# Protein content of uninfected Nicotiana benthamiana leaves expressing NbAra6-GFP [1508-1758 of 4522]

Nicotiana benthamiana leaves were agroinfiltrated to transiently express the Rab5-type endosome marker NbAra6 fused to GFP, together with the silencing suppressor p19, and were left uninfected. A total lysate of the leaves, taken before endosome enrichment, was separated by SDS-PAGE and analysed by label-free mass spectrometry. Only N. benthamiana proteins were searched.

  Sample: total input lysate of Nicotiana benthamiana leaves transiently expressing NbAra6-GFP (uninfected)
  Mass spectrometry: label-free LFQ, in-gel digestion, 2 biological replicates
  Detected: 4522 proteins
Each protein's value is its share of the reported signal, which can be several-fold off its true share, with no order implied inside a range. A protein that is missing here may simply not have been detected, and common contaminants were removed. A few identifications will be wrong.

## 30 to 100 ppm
id,protein
NbD000427.1,NADH dehydrogenase [ubiquinone] 1 beta subcomplex subunit 10-A-like (XP_019257434.1)
NbD000463.1,"50S ribosomal protein L21, chloroplastic-like (XP_016513634.1)"
NbD000793.1,eukaryotic translation initiation factor 5A-1 (XP_016502573.1)
NbD001677.1,lysosomal alpha-mannosidase-like (XP_009775244.1)
NbD001902.1,60S ribosomal protein L9-1-like (XP_019258244.1)
NbD002065.1,proteasome subunit beta type-6-like (XP_016482394.1)
NbD002205.1,"50S ribosomal protein L34, chloroplastic (XP_019249801.1)"
NbD002264.1,"replication protein A 14 kDa subunit B-like, partial (XP_009764522.1)"
NbD002277.1,V-type proton ATPase subunit D-like (XP_019267063.1)
NbD002852.1,ubiquitin-NEDD8-like protein RUB2 (XP_016510263.1)
NbD003273.1,preprotein translocase subunit SECE1 (XP_019267380.1)
NbD003353.1,"Partial, uncharacterized protein LOC104218391 (XP_009767180.1)"
NbD003441.1,glutamine synthetase-like (XP_016453497.1)
NbD003593.1,probable xyloglucan endotransglucosylase/hydrolase protein (XP_016462269.1)
NbD003964.1,"electron transfer flavoprotein subunit beta, mitochondrial (XP_019265767.1)"
NbD004045.1,"acyl carrier protein 3, mitochondrial-like isoform X1 (XP_016453481.1)"
NbD004147.1,"Partial, hypothetical protein NitaMp042 (mitochondrion) (YP_173388.1)"
NbD005141.1,uncharacterized protein LOC109230061 (XP_019251142.1)
NbD005269.1,"arginine biosynthesis bifunctional protein ArgJ, chloroplastic isoform X1 (XP_009769041.1)"
NbD005364.1,"sec-independent protein translocase protein TATB, chloroplastic-like isoform X1 (XP_016474453.1)"
NbD006612.1,12-oxophytodienoate reductase 2-like isoform X1 (XP_016466465.1)
NbD006717.1,long chain acyl-CoA synthetase 1-like (XP_016457061.1)
NbD006819.1,mannose-1-phosphate guanylyltransferase 1-like (XP_009797662.1)
NbD006937.1,somatic embryogenesis receptor kinase 2-like isoform X1 (XP_016439297.1)
NbD007207.1,aspartyl protease AED3-like (XP_019253164.1)
NbD007252.1,subtilisin-like protease SBT1.4 (XP_016473807.1)
NbD007863.1,tryptophan synthase alpha chain-like (XP_016464813.1)
NbD008332.1,serine carboxypeptidase-like 33 isoform X1 (XP_016454852.1)
NbD008781.1,RNA-binding protein 2-like (XP_016502203.1)
NbD008925.1,"peptidyl-prolyl cis-trans isomerase CYP38, chloroplastic (XP_019225382.1)"
NbD009682.1,uncharacterized protein LOC107805060 isoform X1 (XP_016484524.1)
NbD009901.1,GDSL esterase/lipase LTL1-like (XP_016452752.1)
NbD010110.1,defensin J1-2-like (XP_016447537.1)
NbD010149.1,"dihydropyrimidine dehydrogenase (NADP( )), chloroplastic-like (XP_016489977.1)"
NbD010155.1,"mitochondrial phosphate carrier protein 3, mitochondrial-like (XP_019264046.1)"
NbD010187.1,"Partial, outer envelope pore protein 16-3, chloroplastic/mitochondrial-like (XP_016495157.1)"
NbD010681.1,uncharacterized protein LOC107813666 (XP_016494436.1)
NbD010781.1,LYR motif-containing protein At3g19508 (XP_019225860.1)
NbD010888.1,"outer envelope pore protein 21B, chloroplastic-like (XP_019263123.1)"
NbD011272.1,"Partial, ADP-ribosylation factor 1 (XP_016482972.1)"
NbD011591.1,"CBS domain-containing protein CBSX3, mitochondrial (XP_019258085.1)"
NbD011841.1,chloroplast envelope protein 1 (ACV87735.1)
NbD012015.1,uncharacterized protein LOC107813666 (XP_016494436.1)
NbD012987.1,pto-interacting protein 1-like (XP_016462898.1)
NbD012999.1,lysine--tRNA ligase-like (XP_019252087.1)
NbD013387.1,PDR-type ACB transporter (BAR94041.1)
NbD013445.1,"protease Do-like 8, chloroplastic (XP_016432770.1)"
NbD013461.1,"PGR5-like protein 1B, chloroplastic (XP_019225668.1)"
NbD013650.1,vesicle-associated membrane protein 714 isoform X1 (XP_019260186.1)
NbD014333.1,PI-PLC X-box domain-containing protein DDB_G0293730-like (XP_016494798.1)
NbD014721.1,"malate dehydrogenase, chloroplastic-like (XP_016468893.1)"
NbD014754.1,mitochondrial-processing peptidase subunit alpha (XP_019238618.1)
NbD015020.1,ATP-citrate synthase alpha chain protein 2-like (XP_016500998.1)
NbD015309.1,cytokinin riboside 5-monophosphate phosphoribohydrolase LOG8 (XP_019267716.1)
NbD015356.1,cysteine proteinase inhibitor 1-like (XP_016506020.1)
NbD015726.1,uncharacterized protein At5g48480-like (XP_009758474.1)
NbD016271.1,uncharacterized protein LOC104097745 (XP_009602656.1)
NbD016291.1,uncharacterized protein LOC109233491 (XP_019254923.1)
NbD016770.1,early nodulin-93-like (XP_016476995.1)
NbD017942.1,26S proteasome non-ATPase regulatory subunit 2 homolog A-like (XP_009761841.1)
NbD018345.1,"acyl-coenzyme A oxidase 3, peroxisomal isoform X2 (XP_019227731.1)"
NbD018725.1,"protein LOW PSII ACCUMULATION 2, chloroplastic-like (XP_016492480.1)"
NbD019191.1,ribonuclease P protein subunit p25-like protein (XP_009770792.1)
NbD019226.1,eukaryotic translation initiation factor-like isoform X1 (XP_016452996.1)
NbD019381.1,uncharacterized protein At4g14100-like (XP_019246895.1)
NbD019757.1,60S ribosomal protein L35-like (XP_016432600.1)
NbD020321.1,"divinyl chlorophyllide a 8-vinyl-reductase, chloroplastic (XP_019243390.1)"
NbD020628.1,phototropin-2-like (XP_016471108.1)
NbD020629.1,DNA-damage-repair/toleration protein DRT102 (XP_019259795.1)
NbD020630.1,"zeta-carotene desaturase, chloroplastic/chromoplastic (XP_009792956.1)"
NbD020840.1,"methylcrotonoyl-CoA carboxylase subunit alpha, mitochondrial (XP_019247779.1)"
NbD021416.1,"glyceraldehyde-3-phosphate dehydrogenase, cytosolic-like (XP_019266503.1)"
NbD021722.1,costars family protein (XP_019241661.1)
NbD021738.1,protein ECERIFERUM 26-like (XP_016505026.1)
NbD021826.1,"glutamate--tRNA ligase, chloroplastic/mitochondrial (XP_019261404.1)"
NbD022689.1,probable protein phosphatase 2C 26 (XP_009784490.1)
NbD023069.1,"probable polyribonucleotide nucleotidyltransferase 1, chloroplastic (XP_009759527.1)"
NbD023087.1,60S ribosomal protein L14-2 (XP_019248291.1)
NbD023116.1,desiccation protectant protein Lea14 homolog (XP_016512190.1)
NbD023815.1,tubulin beta-1 chain (XP_019239704.1)
NbD024061.1,sm-like protein LSM3B (XP_019245966.1)
NbD024319.1,"nucleoid-associated protein At4g30620, chloroplastic-like (XP_009594379.1)"
NbD025469.1,60S ribosomal protein L19-3 (XP_016438283.1)
NbD025666.1,repetitive proline-rich cell wall protein 1 (XP_018629881.1)
NbD025691.1,60S ribosomal protein L26-1-like (XP_016498484.1)
NbD025763.1,uncharacterized protein LOC107804716 (XP_016484135.1)
NbD025899.1,"Partial, uncharacterized protein LOC109225538 (XP_019245787.1)"
NbD025909.1,"leucine aminopeptidase 2, chloroplastic (XP_019246753.1)"
NbD026061.1,UDP-glucose 6-dehydrogenase 3-like (XP_016474815.1)
NbD026531.1,stress-associated endoplasmic reticulum protein 2-like (XP_016491546.1)
NbD027272.1,probable caffeoyl-CoA O-methyltransferase At4g26220 (XP_019267322.1)
NbD027557.1,protein phosphatase 2C 57 isoform X1 (XP_019251969.1)
NbD027622.1,trafficking protein particle complex subunit 3-like (XP_016482489.1)
NbD027643.1,"ribosome-binding factor PSRP1, chloroplastic-like (XP_016459845.1)"
NbD027737.1,"ornithine carbamoyltransferase, chloroplastic-like (XP_009759090.1)"
NbD028252.1,probable calcium-binding protein CML13 isoform X2 (XP_019245998.1)
NbD029061.1,uncharacterized protein LOC107771029 (XP_016445843.1)
NbD029126.1,60S ribosomal protein L5-like (XP_016438102.1)
NbD029218.1,26S protease regulatory subunit 6B homolog (XP_016487120.1)
NbD029225.1,uncharacterized protein LOC104248456 (XP_009803012.1)
NbD029230.1,60S ribosomal protein L5-like (XP_019231050.1)
NbD029274.1,farnesyl pyrophosphate synthase 1-like (XP_019251827.1)
NbD029355.1,uncharacterized protein LOC107803223 (XP_016482347.1)
NbD029576.1,ATP synthase CF0 A subunit (plastid) (NP_054484.1)
NbD029717.1,pyrophosphate-energized vacuolar membrane proton pump-like (XP_016449962.1)
NbD030308.1,kinesin-like protein KCA2 (XP_016474639.1)
NbD030431.1,"rhodanese-like/PpiC domain-containing protein 12, chloroplastic (XP_016470884.1)"
NbD030473.1,"peptide methionine sulfoxide reductase B1, chloroplastic-like (XP_016475128.1)"
NbD030566.1,stem-specific protein TSJT1 (XP_016506967.1)
NbD031373.1,delta(24)-sterol reductase (XP_009624736.1)
NbD031377.1,"divinyl chlorophyllide a 8-vinyl-reductase, chloroplastic-like (XP_016472492.1)"
NbD031440.1,vesicle-fusing ATPase-like (XP_016498766.1)
NbD031445.1,probable bifunctional methylthioribulose-1-phosphate dehydratase/enolase-phosphatase E1 1 (XP_019251698.1)
NbD031637.1,acid beta-fructofuranosidase AIV-18 (XP_009794076.1)
NbD031959.1,"probable plastid-lipid-associated protein 12, chloroplastic (XP_009766934.1)"
NbD032006.1,uncharacterized protein LOC109206341 (XP_019224709.1)
NbD032055.1,GDSL esterase/lipase APG-like (XP_016444095.1)
NbD032434.1,thylakoid membrane protein ssl2009-like (XP_016474955.1)
NbD033238.1,UDP-glycosyltransferase 74F2-like (XP_019227499.1)
NbD033609.1,"long chain acyl-CoA synthetase 9, chloroplastic (XP_019263050.1)"
NbD034983.1,eukaryotic translation initiation factor 5A-1 (XP_019248082.1)
NbD035157.1,2Fe-2S ferredoxin-like (XP_016494041.1)
NbD035662.1,"protochlorophyllide reductase, chloroplastic-like (XP_016474082.1)"
NbD035718.1,obg-like ATPase 1 (XP_016465090.1)
NbD036112.1,ATPase ASNA1 homolog (XP_019246191.1)
NbD036238.1,protein IN2-1 homolog B-like isoform X1 (XP_019232688.1)
NbD036879.1,peroxisomal fatty acid beta-oxidation multifunctional protein AIM1-like isoform X1 (XP_018627215.1)
NbD037038.1,"lipoamide acyltransferase component of branched-chain alpha-keto acid dehydrogenase complex, mitochondrial-like (XP_016459537.1)"
NbD037094.1,"30S ribosomal protein S5, chloroplastic (XP_016507755.1)"
NbD037593.1,mitochondrial outer membrane protein porin of 36 kDa (XP_016444852.1)
NbD037867.1,alpha-galactosidase (XP_018627558.1)
NbD037995.1,amidase 1 isoform X1 (XP_019235688.1)
NbD038093.1,ADP-ribosylation factor-like protein 5 (XP_019239078.1)
NbD038259.1,glutathione S-transferase U17-like (XP_009770048.1)
NbD038322.1,"photosynthetic NDH subunit of subcomplex B 1, chloroplastic (XP_019243809.1)"
NbD038408.1,"succinate dehydrogenase subunit 5, mitochondrial-like (XP_016448102.1)"
NbD038679.1,"serine hydroxymethyltransferase, mitochondrial-like (XP_016482430.1)"
NbD039121.1,cytochrome P450 81F3-like (XP_016503274.1)
NbD039471.1,phospholipase D alpha (BAS29955.1)
NbD039882.1,"NAD-dependent malic enzyme 59 kDa isoform, mitochondrial (XP_016484859.1)"
NbD040165.1,"ACT domain-containing protein DS12, chloroplastic-like (XP_016488502.1)"
NbD040929.1,coatomer subunit beta-1 (XP_019250152.1)
NbD041143.1,multiprotein-bridging factor 1b-like (XP_019249483.1)
NbD041403.1,probable glutathione S-transferase (XP_009606319.1)
NbD041835.1,fasciclin-like arabinogalactan protein 9 (XP_019249441.1)
NbD041889.1,uncharacterized protein LOC107781462 isoform X1 (XP_016457648.1)
NbD042390.1,uncharacterized protein LOC107763852 (XP_016437844.1)
NbD042613.1,elongation factor 1-alpha-like (XP_019260935.1)
NbD042666.1,carbonic anhydrase 2-like isoform X1 (XP_016503050.1)
NbD042744.1,uncharacterized protein LOC109223953 (XP_019244005.1)
NbD042803.1,uncharacterized protein LOC109223933 (XP_019243976.1)
NbD042826.1,"chaperone protein ClpB3, chloroplastic-like (XP_016452887.1)"
NbD043535.1,"epimerase family protein SDR39U1 homolog, chloroplastic (XP_019243441.1)"
NbD043800.1,uncharacterized protein LOC107799142 (XP_016477710.1)
NbD043912.1,coatomer subunit zeta-1-like (XP_016468534.1)
NbD043923.1,"cysteine desulfurase 1, chloroplastic-like (XP_016470902.1)"
NbD044076.1,"4-hydroxy-3-methylbut-2-en-1-yl diphosphate synthase (ferredoxin), chloroplastic (XP_019255438.1)"
NbD044315.1,"Partial, pEARLI1-like lipid transfer protein 1 (XP_016464994.1)"
NbD044479.1,desiccation protectant protein Lea14 homolog (XP_019251002.1)
NbD044526.1,ribonuclease P protein subunit p25-like protein isoform X1 (XP_019244926.1)
NbD045408.1,serine--tRNA ligase (XP_019245453.1)
NbD045559.1,upstream activation factor subunit UAF30-like (XP_016471513.1)
NbD045960.1,"phosphoserine phosphatase, chloroplastic (XP_019261481.1)"
NbD046066.1,ras-related protein Rab11D (XP_016440364.1)
NbD046815.1,"elongation factor Tu, mitochondrial-like (XP_016482987.1)"
NbD046977.1,acetyl-CoA carboxylase beta subunit (plastid) (NP_054508.1)
NbD047261.1,uncharacterized protein LOC109237854 (XP_019259790.1)
NbD047355.1,"omega-amidase,chloroplastic isoform X2 (XP_009759046.1)"
NbD047509.1,"phytoene dehydrogenase, chloroplastic/chromoplastic (XP_009803718.1)"
NbD047529.1,"ATP-dependent Clp protease proteolytic subunit 4, chloroplastic (XP_019266774.1)"
NbD047811.1,uncharacterized protein LOC109218600 (XP_019238525.1)
NbD048169.1,heat shock cognate 70 kDa protein 2-like (XP_016478491.1)
NbD048390.1,uncharacterized protein LOC109231956 (XP_019253114.1)
NbD048748.1,T-complex protein 1 subunit theta-like isoform X1 (XP_016466632.1)
NbD048805.1,heat shock cognate 70 kDa protein 2-like (XP_019236347.1)
NbD048856.1,UTP--glucose-1-phosphate uridylyltransferase (XP_019236048.1)
NbD048958.1,"protein TIC 22, chloroplastic-like (XP_016478494.1)"
NbD049071.1,non-specific lipid-transfer protein 1-like (XP_016510583.1)
NbD049858.1,patellin-3-like (XP_009617344.1)
NbD049974.1,"plastidal glycolate/glycerate translocator 1, chloroplastic (XP_009796687.1)"
NbD049984.1,secoisolariciresinol dehydrogenase-like (XP_019257180.1)
NbD050194.1,lactoylglutathione lyase-like (XP_019228525.1)
NbD050217.1,"4-hydroxy-tetrahydrodipicolinate reductase 1, chloroplastic-like (XP_016441290.1)"
NbD050457.1,"dihydrolipoyllysine-residue acetyltransferase component 5 of pyruvate dehydrogenase complex, chloroplastic (XP_019264797.1)"
NbD050651.1,"bifunctional dTDP-4-dehydrorhamnose 3,5-epimerase/dTDP-4-dehydrorhamnose reductase (XP_016432922.1)"
NbD050983.1,uncharacterized protein LOC107787440 (XP_016464497.1)
NbD051070.1,probable phospholipid hydroperoxide glutathione peroxidase (XP_016473192.1)
NbD051179.1,vesicle transport v-SNARE 13-like (XP_016449935.1)
NbD051698.1,mitochondrial outer membrane protein porin of 36 kDa-like (XP_016506735.1)
NbD052030.1,protein transport protein Sec61 subunit gamma-1 (XP_019260102.1)
NbD052300.1,"protein CURVATURE THYLAKOID 1D, chloroplastic-like (XP_016492285.1)"
NbD052788.1,uncharacterized protein LOC109217894 isoform X1 (XP_019237731.1)
NbD053150.1,ADP-ribosylation factor-like protein 8A (XP_016490012.1)
NbE03054104.1,zinc finger protein ZIC 2-like (XP_009771254.1)
NbE03054169.1,uncharacterized protein LOC107789492 (XP_016466801.1)
NbE03055496.1,non-specific lipid-transfer protein 2-like (XP_019255329.1)
NbE03056482.1,"acetylornithine aminotransferase, mitochondrial (XP_019261657.1)"
NbE03056936.1,"alpha-1,4-glucan-protein synthase"
NbE03057238.1,uncharacterized protein LOC107794167 (XP_016472117.1)
NbE03057272.1,"heterodimeric geranylgeranyl pyrophosphate synthase small subunit, chloroplastic-like (XP_019250808.1)"
NbE03057974.1,eukaryotic translation initiation factor 3 subunit A isoform X1 (XP_019250286.1)
NbE03059614.1,"thioredoxin-like 4, chloroplastic (XP_016460435.1)"
NbE03059823.1,"enoyl-CoA delta isomerase 2, peroxisomal-like (XP_016483941.1)"
NbE03059941.1,mitochondrial import inner membrane translocase subunit TIM8 (XP_019262418.1)
NbE03060296.1,membrane steroid-binding protein 2-like (XP_019254570.1)
NbE03061223.1,"monodehydroascorbate reductase 4, peroxisomal-like (XP_016500298.1)"
NbE05062862.1,3-oxoacyl-[acyl-carrier-protein] reductase 4-like (XP_019247362.1)
NbE05063227.1,uncharacterized protein LOC104118315 (XP_009627832.1)
NbE05064241.1,remorin-like (XP_016471229.1)
NbE05064496.1,uncharacterized protein LOC107788871 isoform X1 (XP_016466088.1)
NbE05065239.1,proteasome subunit alpha type-5-like (XP_019254582.1)
NbE05065421.1,protein disulfide isomerase-like 1-3 (XP_019245617.1)
NbE05065846.1,60S ribosomal protein L19-1 (XP_019247440.1)
NbE05065867.1,protein GrpE (XP_016440415.1)
NbE05066037.1,"NADH dehydrogenase [ubiquinone] flavoprotein 1, mitochondrial-like isoform X1 (XP_018630469.1)"
NbE05066676.1,"alpha-glucan water dikinase, chloroplastic isoform X1 (XP_009775338.1)"
NbE05066954.1,"dihydrolipoyl dehydrogenase, mitochondrial (XP_016494482.1)"
NbE05067334.1,uncharacterized protein LOC104222403 (XP_009771938.1)
NbE05067554.1,cyanate hydratase isoform X1 (XP_016479958.1)
NbE05067559.1,puromycin-sensitive aminopeptidase isoform X1 (XP_019241391.1)
NbE05067787.1,probable NAD(P)H dehydrogenase (quinone) FQR1-like 1 (XP_016463295.1)
NbE05067856.1,"phosphoribosylformylglycinamidine cyclo-ligase, chloroplastic/mitochondrial-like isoform X1 (XP_016476947.1)"
NbE05068088.1,"asparagine--tRNA ligase, cytoplasmic 1-like (XP_019254780.1)"
NbE44069748.1,glycine-rich protein 2-like (XP_009798837.1)
NbE44071763.1,eukaryotic translation initiation factor 3 subunit C (XP_019247301.1)
NbE44072091.1,mitochondrial dicarboxylate/tricarboxylate transporter DTC-like (XP_019233444.1)

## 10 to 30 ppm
id,name
NbD001542.1,ras-related protein RABD1-like (XP_016461491.1)
NbD001589.1,"chlorophyll synthase, chloroplastic (XP_019256929.1)"
NbD001764.1,gamma-glutamyl hydrolase 2-like (XP_009630845.1)
NbD004677.1,60S ribosomal protein L4-like (XP_009769094.1)
NbD005276.1,heterogeneous nuclear ribonucleoprotein 1-like (XP_016434506.1)
NbD011220.1,pathogenesis-related protein R minor form (XP_016444688.1)
NbD014619.1,xylose isomerase-like (XP_016435649.1)
NbD027427.1,uncharacterized protein At3g49720-like isoform X2 (XP_009788190.1)
NbD030941.1,"glucan endo-1,3-beta-glucosidase, acidic isoform GL161 (XP_009801409.1)"
NbD032520.1,probable cinnamyl alcohol dehydrogenase 6 (XP_016477481.1)
NbD036026.1,"acetyl-coenzyme A carboxylase carboxyl transferase subunit alpha, chloroplastic (XP_009762279.1)"
NbD037488.1,alpha-L-arabinofuranosidase 1-like isoform X3 (XP_016465548.1)
NbD038568.1,mitochondrial import inner membrane translocase subunit Tim13-like (XP_016496642.1)
NbD039459.1,"protein TRIGALACTOSYLDIACYLGLYCEROL 2, chloroplastic (XP_016491253.1)"
NbD039749.1,beta-glucosidase BoGH3B-like (XP_016490827.1)
NbD041618.1,GDSL esterase/lipase At1g29670 isoform X1 (XP_009769554.1)
NbD042410.1,60S ribosomal protein L17-2-like (XP_019239646.1)
NbD044258.1,"Partial, thylakoid lumenal protein At1g12250, chloroplastic (XP_009804647.1)"
NbD045320.1,"2-oxoglutarate dehydrogenase, mitochondrial-like (XP_016447023.1)"
NbE03059492.1,"endo-1,3/1,4-beta-D-glucanase-like (XP_019234035.1)"
NbE03061129.1,"29 kDa ribonucleoprotein A, chloroplastic (XP_019257248.1)"
NbE05063150.1,uncharacterized protein LOC109215312 (XP_019234898.1)
NbE05066497.1,"tryptophan--tRNA ligase, chloroplastic/mitochondrial isoform X1 (XP_019253324.1)"
NbE44071239.1,aldo-keto reductase (XP_009770016.1)
NbE44074365.1,glutathione transferase (AEI01103.1)